== Glycine max C6SWT2 U6 snRNA-associated Sm-like protein LSm8 ==

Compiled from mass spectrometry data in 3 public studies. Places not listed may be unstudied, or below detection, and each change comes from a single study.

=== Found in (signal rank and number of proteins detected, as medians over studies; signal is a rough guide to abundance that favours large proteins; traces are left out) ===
• seed  rank 1400 of 3500 (1 study)
• alternative protein food  rank 2500 of 4300 (1 study)
• leaf  rank 3500 of 7200 (1 study)